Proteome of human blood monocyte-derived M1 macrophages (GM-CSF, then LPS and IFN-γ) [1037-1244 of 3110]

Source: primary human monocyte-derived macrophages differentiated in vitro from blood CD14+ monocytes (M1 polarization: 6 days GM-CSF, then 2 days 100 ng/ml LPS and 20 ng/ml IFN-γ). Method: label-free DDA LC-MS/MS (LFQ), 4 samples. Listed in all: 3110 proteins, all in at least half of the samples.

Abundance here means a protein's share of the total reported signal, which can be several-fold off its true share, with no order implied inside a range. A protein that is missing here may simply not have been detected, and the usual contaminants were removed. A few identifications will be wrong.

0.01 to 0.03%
Gene	Name
ABHD10	Palmitoyl-protein thioesterase ABHD10, mitochondrial
ABHD12	Lysophosphatidylserine lipase ABHD12
ABI1	Abl interactor 1
ACSL3	Fatty acid CoA ligase Acsl3
ADSS2	Adenylosuccinate synthetase isozyme 2
AGK	Acylglycerol kinase, mitochondrial
AK3	GTP:AMP phosphotransferase AK3, mitochondrial
AP2B1	AP-2 complex subunit beta
APEH	Acylamino-acid-releasing enzyme
ARHGAP1	Rho GTPase-activating protein 1
ARL8B	ADP-ribosylation factor-like protein 8B
ARRB1	Beta-arrestin-1
ATP5F1EP2/ATP5F1E	ATP synthase subunit epsilon-like protein, mitochondrial
ATP5ME	ATP synthase F(0) complex subunit e, mitochondrial
ATP5PF	ATP synthase peripheral stalk subunit F6, mitochondrial
ATP6AP1	V-type proton ATPase subunit S1
ATP6AP2	Renin receptor
BAX	Apoptosis regulator BAX
BCAT2	Branched-chain-amino-acid aminotransferase, mitochondrial
BCLAF1	Bcl-2-associated transcription factor 1
CAPRIN1	Caprin-1
CBX3	Chromobox protein homolog 3
CCDC47	PAT complex subunit CCDC47
CD47	Leukocyte surface antigen CD47
CD84	SLAM family member 5
CD99	CD99 antigen
CDC42SE2	CDC42 small effector protein 2
CDK5RAP3	CDK5 regulatory subunit-associated protein 3
CDV3	Protein CDV3 homolog
CHID1	Chitinase domain-containing protein 1
CHP1	Calcineurin B homologous protein 1
CLCN7	H(+)/Cl(-) exchange transporter 7
CNNM4	Metal transporter CNNM4
COPE	Coatomer subunit epsilon
COX6B1	Cytochrome c oxidase subunit 6B1
CPM	Carboxypeptidase M
CPT2	Carnitine O-palmitoyltransferase 2, mitochondrial
CUL1	Cullin-1
CYB5A	Cytochrome b5
CYFIP1	Cytoplasmic FMR1-interacting protein 1
CYRIA	CYFIP-related Rac1 interactor A
DAZAP1	DAZ-associated protein 1
DCTN1	Dynactin subunit 1
DDT/DDTL	D-dopachrome decarboxylase
DDX5	Probable ATP-dependent RNA helicase DDX5
DEFA3/DEFA1	Neutrophil defensin 3
DHX15	ATP-dependent RNA helicase DHX15
DNAJC5	DnaJ homolog subfamily C member 5
DPM1	Dolichol-phosphate mannosyltransferase subunit 1
ECI1	Enoyl-CoA delta isomerase 1, mitochondrial
EIF3B	Eukaryotic translation initiation factor 3 subunit B
EIF3D	Eukaryotic translation initiation factor 3 subunit D
EIF3I	Eukaryotic translation initiation factor 3 subunit I
EIF4G1	Eukaryotic translation initiation factor 4 gamma 1
EIF4H	Eukaryotic translation initiation factor 4H
ELAVL1	ELAV-like protein 1
ELMO1	Engulfment and cell motility protein 1
ELOC	Elongin-C
ELOVL5	Very long chain fatty acid elongase 5
EML4	Echinoderm microtubule-associated protein-like 4
EPRS1	Bifunctional glutamate/proline--tRNA ligase
ERGIC1	Endoplasmic reticulum-Golgi intermediate compartment protein 1
ERLIN2	Erlin-2
EWSR1	RNA-binding protein EWS
FBL	rRNA 2'-O-methyltransferase fibrillarin
FGR	Tyrosine-protein kinase Fgr
FKBP15	FK506-binding protein 15
FLOT2	Flotillin-2
FN1	Fibronectin
GALM	Galactose mutarotase
GBA1	Lysosomal acid glucosylceramidase
GBP2	Guanylate-binding protein 2
GBP4	Guanylate-binding protein 4
GCA	Grancalcin
GLB1	Beta-galactosidase
GLO1	Lactoylglutathione lyase
GLUL	Glutamine synthetase
GRAMD1A	Protein Aster-A
GSS	Glutathione synthetase
GUSB	Beta-glucuronidase
H6PD	GDH/6PGL endoplasmic bifunctional protein
HEXA	Beta-hexosaminidase subunit alpha
HINT1	Adenosine 5'-monophosphoramidase HINT1
HLA-DMA	HLA class II histocompatibility antigen, DM alpha chain
HMGCL	Hydroxymethylglutaryl-CoA lyase, mitochondrial
HNRNPUL1	Heterogeneous nuclear ribonucleoprotein U-like protein 1
HPCAL1/HPCA	Hippocalcin-like protein 1
HSD17B11	Estradiol 17-beta-dehydrogenase 11
HSPH1	Heat shock protein 105 kDa
IARS2	Isoleucine--tRNA ligase, mitochondrial
IFI16	Gamma-interferon-inducible protein 16
IFI35	Interferon-induced 35 kDa protein
IL16	Pro-interleukin-16
IL1RN	Interleukin-1 receptor antagonist protein
ILK	Scaffold protein ILK
ISOC2	Isochorismatase domain-containing protein 2
KCNAB2	Voltage-gated potassium channel subunit beta-2
LAMTOR5	Ragulator complex protein LAMTOR5
LILRB2	Leukocyte immunoglobulin-like receptor subfamily B member 2
LIMS1	LIM and senescent cell antigen-like-containing domain protein 1
LPXN	Leupaxin
LRPAP1	Alpha-2-macroglobulin receptor-associated protein
LY75	Lymphocyte antigen 75
MACF1	Microtubule-actin cross-linking factor 1, isoforms 1/2/3/4/5
MAGOHB/MAGOH	Protein mago nashi homolog 2
MAPK13	Mitogen-activated protein kinase 13
MAT2A	S-adenosylmethionine synthase isoform type-2
MBOAT7	Membrane-bound acylglycerophosphatidylinositol O-acyltransferase MBOAT7
MGAT1	Alpha-1,3-mannosyl-glycoprotein 2-beta-N-acetylglucosaminyltransferase
MLEC	Malectin
MOSPD2	Motile sperm domain-containing protein 2
MPC2	Mitochondrial pyruvate carrier 2
MTHFD2	Bifunctional methylenetetrahydrofolate dehydrogenase/cyclohydrolase, mitochondrial
MYO18A	Unconventional myosin-XVIIIa
NCSTN	Nicastrin
NDRG1	Protein NDRG1
NDUFA10	NADH dehydrogenase [ubiquinone] 1 alpha subcomplex subunit 10, mitochondrial
NDUFA13	NADH dehydrogenase [ubiquinone] 1 alpha subcomplex subunit 13
NDUFA9	NADH dehydrogenase [ubiquinone] 1 alpha subcomplex subunit 9, mitochondrial
NECTIN2	Nectin-2
NFKB1	Nuclear factor NF-kappa-B p105 subunit
NOMO3/NOMO2	BOS complex subunit NOMO3
NRAS	GTPase NRas
NSDHL	Sterol-4-alpha-carboxylate 3-dehydrogenase, decarboxylating
NT5C3A	Cytosolic 5'-nucleotidase 3A
NUTF2	Nuclear transport factor 2
OASL	2'-5'-oligoadenylate synthase-like protein
OS9	Protein OS-9
OTUB1	Ubiquitin thioesterase OTUB1
PABPC4	Polyadenylate-binding protein 4
PACSIN2	Protein kinase C and casein kinase substrate in neurons protein 2
PAK2	Serine/threonine-protein kinase PAK 2
PARP9	Protein mono-ADP-ribosyltransferase PARP9
PEPD	Xaa-Pro dipeptidase
PILRA	Paired immunoglobulin-like type 2 receptor alpha
PLEKHO2	Pleckstrin homology domain-containing family O member 2
PLOD3	Multifunctional procollagen lysine hydroxylase and glycosyltransferase LH3
PRKACA	cAMP-dependent protein kinase catalytic subunit alpha
PRMT1	Protein arginine N-methyltransferase 1
PRPF8	Pre-mRNA-processing-splicing factor 8
PSMB9	Proteasome subunit beta type-9
PSMC1	26S proteasome regulatory subunit 4
PSMC3	26S proteasome regulatory subunit 6A
PSMC5	26S proteasome regulatory subunit 8
PSMD1	26S proteasome non-ATPase regulatory subunit 1
PSMD6	26S proteasome non-ATPase regulatory subunit 6
PSMD7	26S proteasome non-ATPase regulatory subunit 7
PTPRE	Receptor-type tyrosine-protein phosphatase epsilon
PTRH2	Peptidyl-tRNA hydrolase 2, mitochondrial
PYGB	Glycogen phosphorylase, brain form
QNG1	Queuosine 5'-phosphate N-glycosylase/hydrolase
RAB5B	Ras-related protein Rab-5B
RAB9A	Ras-related protein Rab-9A
RASSF4	Ras association domain-containing protein 4
RBM14	RNA-binding protein 14
RDX	Radixin
RER1	Protein RER1
RPS28	Small ribosomal subunit protein eS28
RTCB	RNA-splicing ligase RtcB homolog
RUFY1	RUN and FYVE domain-containing protein 1
SAFB	Scaffold attachment factor B1
SAMM50	Sorting and assembly machinery component 50 homolog
SAMSN1	SAM domain-containing protein SAMSN-1
SDCBP	Syntenin-1
SDF2L1	Stromal cell-derived factor 2-like protein 1
SEPTIN6	Septin-6
SERBP1	SERPINE1 mRNA-binding protein 1
SF1	Splicing factor 1
SF3A1	Splicing factor 3A subunit 1
SF3B1	Splicing factor 3B subunit 1
SF3B2	Splicing factor 3B subunit 2
SGPL1	Sphingosine-1-phosphate lyase 1
SH3BGRL	Adapter SH3BGRL
SH3BP1/BARGIN	SH3 domain-binding protein 1
SKP1	S-phase kinase-associated protein 1
SLC1A4	Neutral amino acid transporter A
SLC25A13	Electrogenic aspartate/glutamate antiporter SLC25A13, mitochondrial
SLC30A7	Zinc transporter 7
SNRNP200	U5 small nuclear ribonucleoprotein 200 kDa helicase
SNRPA1	U2 small nuclear ribonucleoprotein A'
SNRPE	Small nuclear ribonucleoprotein E
SNU13	NHP2-like protein 1
SNX5	Sorting nexin-5
SPR	Sepiapterin reductase
SRI	Sorcin
SRPRA	Signal recognition particle receptor subunit alpha
STAT2	Signal transducer and activator of transcription 2
STK4	Serine/threonine-protein kinase 4
SUCLA2	Succinate--CoA ligase [ADP-forming] subunit beta, mitochondrial
SYNGR2	Synaptogyrin-2
TARDBP	TAR DNA-binding protein 43
TM9SF2	Transmembrane 9 superfamily member 2
TM9SF3	Transmembrane 9 superfamily member 3
TNPO1	Transportin-1
TOLLIP	Toll-interacting protein
TOMM5	Mitochondrial import receptor subunit TOM5 homolog
TPR	Nucleoprotein TPR
TRIM28	Transcription intermediary factor 1-beta
TST	Thiosulfate sulfurtransferase
TXNL1	Thioredoxin-like protein 1
UBE2I	SUMO-conjugating enzyme UBC9
UNC93B1	Protein unc-93 homolog B1
USP9X	Ubiquitin carboxyl-terminal hydrolase 9X
VAC14	Protein VAC14 homolog
VWA8	von Willebrand factor A domain-containing protein 8
WAS	Actin nucleation-promoting factor WAS
XPNPEP1	Xaa-Pro aminopeptidase 1
ZC3HAV1	Zinc finger CCCH-type antiviral protein 1